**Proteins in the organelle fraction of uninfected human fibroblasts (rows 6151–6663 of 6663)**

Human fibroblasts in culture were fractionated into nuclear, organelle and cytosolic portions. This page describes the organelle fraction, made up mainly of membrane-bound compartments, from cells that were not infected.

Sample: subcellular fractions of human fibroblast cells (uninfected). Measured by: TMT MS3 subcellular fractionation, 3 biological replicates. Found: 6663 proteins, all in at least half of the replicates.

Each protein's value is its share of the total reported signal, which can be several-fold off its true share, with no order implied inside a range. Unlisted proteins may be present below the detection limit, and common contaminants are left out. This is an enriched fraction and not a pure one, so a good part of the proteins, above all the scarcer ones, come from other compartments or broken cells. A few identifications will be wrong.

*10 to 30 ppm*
gene,usual location
ABHD17B,cell membrane and recycling endosome membrane
ACTR5,nucleus and cytoplasm
ACTR6,cytoplasm and cytoskeleton
ADCY6,cell membrane and cell projection
ADSS1,cytoplasm
ALKBH1,nucleus and mitochondrion
ANKRD54,nucleus and cytoplasm
ARK2N,nucleus
ARL2BP,cytoplasm and mitochondrion
ARNT,nucleus
ASF1A,nucleus and chromosome
ASH1L,nucleus and cell junction
BAG4,cytoplasm
BBS1,cell projection and cilium membrane
BICRA,nucleus
BLTP3A,late endosome
BRCA2,nucleus and cytoplasm
C11orf98,
C15orf40,
CBLL1,nucleus and nucleoplasm
CDC6,nucleus and cytoplasm
CDKL5,nucleus and cytoplasm
CENPQ,nucleus and chromosome
CENPU,cytoplasm and nucleus
CIAO3,
CKB,cytoplasm and cytosol
CLOCK,nucleus and cytoplasm
CMTR2,nucleus and cytoplasm
COQ5,mitochondrion
CREB1,nucleus
CRLF3,cytoplasm
CSRP3,nucleus and cytoplasm
CYB5R4,endoplasmic reticulum
DCAF11,
DCAF15,
DHX40,
DISC1,cytoplasm and cytoskeleton
DPP8,cytoplasm
DTWD1,nucleus
EFEMP1,secreted and extracellular space
EIF1AD,nucleus
ERICH1,
ETNK1,cytoplasm
ETS1,nucleus and cytoplasm
F10,secreted
FAM8A1,membrane
FCF1,nucleus and nucleolus
FEM1B,cytoplasm and nucleus
FHIP1B,
FLCN,lysosome and cytoplasm
GAS7,cytoplasm
GBP2,cytoplasmic vesicle membrane and Golgi
GMEB2,nucleus and cytoplasm
GMNN,cytoplasm and nucleus
GPALPP1,
GSTM4,cytoplasm
GTF2H3,nucleus
GTF2H5,nucleus and cytoplasm
HDAC3,nucleus and chromosome
HMG20B,nucleus and chromosome
HNMT,cytoplasm
IDS,lysosome
ISYNA1,cytoplasm
ITGB1BP1,nucleus and cytoplasm
JMY,nucleus and cytoplasmic vesicle
KAT5,nucleus and chromosome
KDM5C,nucleus
KHDC4,nucleus and cytoplasm
KHNYN,
KLF16,nucleus
LAPTM4A,endomembrane system
LCOR,nucleus
LDB1,nucleus
LETM2,mitochondrion
LRRC14,cytoplasm
LSM8,nucleus
MED22,nucleus
MED6,nucleus
MEN1,nucleus
METTL5,nucleus and presynapse
MEX3D,cytoplasm and nucleus
MGST3,mitochondrion
MIS18A,nucleus and chromosome
MRGBP,nucleus
MSL1,nucleus and nucleoplasm
MTMR3,cytoplasm and cytosol
MYH16,
N4BP2,cytoplasm
NAB1,nucleus
NABP2,nucleus
NADSYN1,
NAF1,cytoplasm and nucleus
NCOA6,nucleus
NGDN,nucleus and nucleolus
NHEJ1,nucleus and chromosome
NME6,
NMRAL1,cytoplasm and perinuclear region
NOP10,nucleus and nucleolus
NUDT4,cytoplasm
OARD1,nucleus and nucleoplasm
OBSCN,cytoplasm and myofibril
PAIP2,cytoplasm
PEX6,cytoplasm and cytosol
PGGT1B,
PHF21A,nucleus
PHLPP2,cytoplasm and membrane
PIAS1,nucleus and pml body
PIK3R3,
PLEKHA4,cytoplasm and membrane
POLD4,nucleus
POLE2,nucleus
POLG,mitochondrion
POLI,nucleus
POT1,nucleus and chromosome
PPOX,mitochondrion
PPTC7,mitochondrion
PRDM10,nucleus
PRIMPOL,nucleus and mitochondrion
PRMT9,cytoplasm
PRPS1L1,
PRTFDC1,
PTS,
PUSL1,
PYCARD,cytoplasm and inflammasome
RAMAC,nucleus
RASGRF2,cytoplasm and cell membrane
RBMX2,nucleus
REPIN1,nucleus and cytoplasm
RNF185,mitochondrion and endoplasmic reticulum
RRM2B,cytoplasm and nucleus
RWDD2B,
SAP30,nucleus
SCRN3,
SELENOO,mitochondrion
SGSM3,cytoplasm
SHROOM2,apical cell membrane and cell junction
SLC25A25,mitochondrion
SLC26A11,cell membrane and lysosome
SLC7A6OS,cytoplasm and nucleus
SMPDL3A,secreted
SP2,nucleus
SRSF8,nucleus
STARD9,cytoplasm and cytoskeleton
STIL,cytoplasm and cytosol
SUPT20H,nucleus
SUPT4H1,nucleus
SYNGAP1,
SZT2,lysosome and peroxisome
TAF10,nucleus
TCF4,nucleus
TECPR1,cytoplasmic vesicle and autophagosome membrane
TMEM201,nucleus and cytoplasm
TMOD1,cytoplasm and cytoskeleton
TNFRSF19,membrane
TNRC18,
TRAF3IP2,
TRIM41,cytoplasm and nucleus
TSPYL1,nucleus and nucleolus
TTC39B,
UBE2A,late endosome and lysosome
UBN2,
UTP23,nucleus and nucleolus
WDR53,
ZFHX4,nucleus
ZNF22,nucleus
ZNF346,nucleus and nucleolus
ZNF579,nucleus
ZNF618,nucleus and chromosome

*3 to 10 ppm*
gene,usual location
ACD,nucleus and chromosome
ADAM23,cell membrane and secreted
ADNP2,nucleus
AEBP2,nucleus
AGAP1,cytoplasm
AHRR,cytoplasm and nucleus
AMD1,
ANAPC13,nucleus
ANKRD40,
ANKS3,cell projection and cilium
ANXA3,
APOBEC3F,cytoplasm and p-body
ARHGAP32,postsynaptic density and cell projection
ARHGEF10L,cytoplasm
ARL6IP6,nucleus
ASB3,cytoplasm
ASXL2,nucleus
ATG14,cytoplasm and endoplasmic reticulum
ATG2A,preautophagosomal structure membrane and lipid droplet
ATXN7,nucleus and nucleolus
B4GALT2,Golgi
BBC3,mitochondrion
BCL7C,
BCOR,nucleus
BLTP2,cell membrane and endoplasmic reticulum
BMAL1,nucleus and cytoplasm
BMI1,nucleus and cytoplasm
BRPF3,nucleus
BTBD10,nucleus and cytoplasm
BTRC,cytoplasm and nucleus
C1S,secreted and cell surface
C4orf46,cytoplasm
CARNMT1,cytoplasm and cytosol
CASKIN1,cytoplasm
CCDC15,cytoplasm and cytoskeleton
CCNL2,nucleus and nucleoplasm
CDAN1,cytoplasm and nucleus
CDCA7,nucleus and cytoplasm
CDIPT,endoplasmic reticulum and cell membrane
CDKN1A,cytoplasm and nucleus
CDKN3,cytoplasm and perinuclear region
CDT1,nucleus and chromosome
CDYL2,nucleus
CEBPD,nucleus
CENPS,nucleus and chromosome
CEP162,cytoplasm and cytoskeleton
CEP164,cytoplasm and cytoskeleton
CFAP36,nucleus and cytoplasm
CHAC2,cytoplasm and cytosol
CHN1,
CHRAC1,nucleus
CIAO2A,cytoplasm
CRADD,cytoplasm and nucleus
CRTC3,nucleus and cytoplasm
CRYAB,cytoplasm and nucleus
CSF1,cell membrane and secreted
CXXC5,nucleus and cytoplasm
DCAF5,
DENND2A,cytoplasm and cytoskeleton
DGKQ,cytoplasm and cytosol
DNAJC24,cytoplasm and cytoskeleton
DNAL1,cytoplasm and cytoskeleton
DNMT3A,nucleus and chromosome
DNPH1,cytoplasm and nucleus
DONSON,nucleus
DPF1,cytoplasm and nucleus
DPY30,nucleus and Golgi
DUS1L,cytoplasm and nucleus
DZIP1L,cytoplasm and cytoskeleton
EAF1,nucleus and cajal body
ELF2,nucleus
ELF4,nucleus and pml body
ELP5,nucleus and cytoplasm
EME1,nucleus and nucleolus
ENOSF1,mitochondrion
EPC1,nucleus and cytoplasm
EPC2,nucleus
EPSTI1,
ETS2,nucleus
ETV6,nucleus
EVA1A,endoplasmic reticulum and lysosome
EZH1,nucleus
FADD,cytoplasm
FAM118A,membrane
FAM133A,
FAM98C,
FANCL,cytoplasm and nucleus
FBXL12,
FBXO42,
FBXW8,cytoplasm and perinuclear region
FKBPL,
FLI1,nucleus
FOXC1,nucleus
FOXJ3,nucleus
GAB1,
GAB2,cytoplasm and cell membrane
GABPB1,nucleus
GABPB2,nucleus
GAN,cytoplasm and cytoskeleton
GBP4,Golgi and cytoplasm
GCH1,cytoplasm and nucleus
GID4,
GPN1,cytoplasm and nucleus
GTF2A1,nucleus
GTF2A2,nucleus
GTF2H4,nucleus
H3-3A,nucleus and chromosome
HDAC4,nucleus and cytoplasm
HDDC3,
HECW1,cytoplasm
HIVEP1,nucleus and cytoplasm
HMGXB3,nucleus
ID1,cytoplasm and nucleus
IFFO2,
IGFN1,nucleus and cytoplasm
IL18,cytoplasm and cytosol
ING1,nucleus
ING2,nucleus
ING3,nucleus
INO80B,nucleus and nucleolus
INO80D,nucleus
IP6K1,cytoplasm and nucleus
IRAK1,cytoplasm and nucleus
IRAK2,
IRF3,cytoplasm and nucleus
ITPKC,nucleus and cytoplasm
KANSL3,nucleus and mitochondrion
KAT6A,nucleus and nucleolus
KBTBD4,
KCTD17,cytoplasm
KCTD18,
KDM3A,cytoplasm and nucleus
KDM4A,nucleus
KLHDC10,nucleus and cytoplasm
KLHDC2,nucleus
KLHL36,
KLHL42,cytoplasm and cytoskeleton
KMT2E,chromosome and cytoplasm
KPTN,lysosome and cell projection
L3MBTL2,nucleus
LENG9,
LRR1,nucleus
LTBP3,secreted and extracellular space
LYSMD2,
MAFG,nucleus
MAML1,nucleus
MAP4K2,cytoplasm and basolateral cell membrane
MAST3,cytoplasm
MAX,nucleus and cell projection
MCRIP2,cytoplasm and stress granule
MED19,nucleus
MED21,nucleus
MED28,nucleus and cytoplasm
MED31,nucleus
METTL2B,cytoplasm
MFSD4B,apical cell membrane
MIER2,nucleus
MOB2,nucleus and cytoplasm
MSANTD2,
MSL3,nucleus
MTF2,nucleus
MUS81,nucleus and nucleolus
MYOM1,cytoplasm and myofibril
NAAA,lysosome and membrane
NACC2,nucleus
NARF,nucleus
NCAM2,cell membrane
NDOR1,cytoplasm and perinuclear region
NOL4L,
NOMO1,endoplasmic reticulum
NOPCHAP1,nucleus
NR2F2,nucleus
NR4A3,nucleus
NRGN,
NUDT11,cytoplasm
NYNRIN,membrane
OAS1,cytoplasm and mitochondrion
OAS2,cytoplasm and perinuclear region
OIP5,nucleus and chromosome
OPA3,mitochondrion
OTOGL,secreted
PABPN1,nucleus and cytoplasm
PACC1,cell membrane
PCBD1,cytoplasm and nucleus
PCDHGA4,cell membrane
PCGF5,nucleus and nucleoplasm
PCTP,cytoplasm
PHF12,nucleus
PIAS2,nucleus and pml body
PLEKHA1,cytoplasm and cell membrane
POLE4,nucleus
POLH,nucleus
POLR3K,nucleus
PPFIBP2,
PPL,cell junction and desmosome
PPM1D,nucleus and cytoplasm
PPP1R11,
PPP1R3D,
PPP2CA,cytoplasm and nucleus
PPP4C,cytoplasm and nucleus
PRDM2,nucleus
PRMT7,cytoplasm and cytosol
PRR14,chromosome and nucleus
PRR5,
PRRT3,membrane
PSMB9,cytoplasm and nucleus
PTER,cytoplasm and cytosol
PYGO2,nucleus
R3HDM4,nucleus
RABL2A,
RAD51B,nucleus
RAD9A,nucleus
RANBP10,cytoplasm and cytosol
RANGRF,nucleus and cytoplasm
RBM7,nucleus and nucleoplasm
REL,nucleus
RIC1,cytoplasm and cytosol
RIN3,cytoplasm and cytoplasmic vesicle
RIOX1,nucleus and nucleolus
RIPOR2,cytoplasm and cytoskeleton
RLIM,nucleus
RNF126,cytoplasm and nucleus
RNF146,cytoplasm and cytosol
RNF19B,cytoplasmic granule membrane and endoplasmic reticulum
RNF2,nucleus and cytoplasm
RNF7,cytoplasm and nucleus
RPAIN,cytoplasm and nucleus
RPP25L,nucleus
RPS19BP1,nucleus and nucleolus
S100PBP,nucleus
S1PR3,cell membrane
SCAI,membrane and nucleus
SEPHS2,
SEPSECS,cytoplasm
SERGEF,cytoplasm and nucleus
SFR1,nucleus
SH3RF3,
SIPA1L2,
SIRT6,nucleus and chromosome
SLC10A7,cell membrane and endoplasmic reticulum
SLC25A17,cytoplasm and peroxisome
SLFN14,nucleus
SMARCD3,nucleus
SNAI2,nucleus and cytoplasm
SOCS2,cytoplasm
SOX13,nucleus and cytoplasm
SPAG7,nucleus
SPATA2,cytoplasm and nucleus
SRF,nucleus
SS18,nucleus
SSBP3,nucleus
SSU72,nucleus and cytoplasm
STRBP,cytoplasm
TAB3,
TAF12,nucleus
TAF5,nucleus
TAF5L,nucleus
TARS3,cytoplasm and nucleus
TASP1,
TBC1D12,endosome
TBPL2,cytoplasm and nucleus
TBX5,nucleus and cytoplasm
TENT2,cytoplasm and nucleus
TFAP4,nucleus
THBS3,
THTPA,cytoplasm
TINF2,nucleus and chromosome
TMEM161A,membrane
TMPPE,membrane
TOX2,nucleus
TP53RK,cytoplasm and nucleus
TPPP,Golgi and cytoplasm
TPRN,cell projection and stereocilium
TRIM11,cytoplasm and nucleus
TRIM14,mitochondrion and cytoplasmic vesicle
TRMT10A,nucleus and nucleolus
TRNAU1AP,nucleus and cytoplasm
TSC22D1,cytoplasm and nucleus
TSC22D2,
TSEN54,nucleus and nucleolus
TSPAN3,membrane
TSSC4,nucleus and cytoplasm
TSTD2,
TTF1,nucleus and nucleolus
TWIST1,nucleus
TXNRD3,cytoplasm and nucleus
TYW3,
ULK1,cytoplasm and cytosol
UNKL,cytoplasm and nucleus
USF1,nucleus
USP38,cytoplasm and nucleus
USP54,
VCAN,secreted and extracellular space
WASH6P,early endosome membrane and recycling endosome membrane
WTIP,cell junction and adherens junction
XPA,nucleus
XYLB,
ZBTB47,nucleus
ZCCHC2,
ZCRB1,nucleus and nucleoplasm
ZFAND2B,endoplasmic reticulum
ZFAND3,
ZFP36,nucleus and cytoplasm
ZFPM2,nucleus
ZFTA,
ZHX2,nucleus
ZKSCAN8,nucleus
ZNF24,nucleus
ZNF316,nucleus
ZNF33A,nucleus
ZNF428,
ZNF444,nucleus
ZNF460,nucleus
ZNRF2,endosome membrane and lysosome
ZZZ3,nucleus

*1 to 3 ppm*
gene name,usual location
ARHGEF3,cytoplasm
CHSY3,Golgi
EEIG1,nucleus and cytoplasm
FBXW5,cytoplasm
FIRRM,chromosome and centromere
GZF1,cytoplasm and nucleus
JADE2,
KLF12,nucleus
MTF1,nucleus and cytoplasm
MYNN,nucleus
NFYB,nucleus
NUAK2,
OPLAH,cytoplasm and cytosol
OTUD1,
PABIR1,nucleus and cytoplasm
POU2F2,cytoplasm and nucleus
PSMG4,
PTPN18,nucleus and cytoplasm
QNG1,
RCAN3,
RGP1,cytoplasm and cytosol
SEMA5B,membrane
SIX5,cytoplasm and nucleus
TSEN15,nucleus and nucleolus
UBE2E2,
USP18,cytoplasm and nucleus
USP37,nucleus and chromosome
ZBED1,nucleus and pml body
ZMAT5,nucleus

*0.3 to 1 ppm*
gene,usual location
SPIN4,cytoplasm and nucleus